NCU03062, Formin binding protein in Neurospora crassa [Q7SD01]

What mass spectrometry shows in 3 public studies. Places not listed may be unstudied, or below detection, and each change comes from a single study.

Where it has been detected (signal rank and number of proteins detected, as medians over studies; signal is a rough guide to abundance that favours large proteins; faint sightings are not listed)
cultured cells; #1200 of 3200 (2 studies, 1100 to 1300)
mycelium; #1300 of 3600 (1 study)
conidia; #1900 of 3600 (1 study)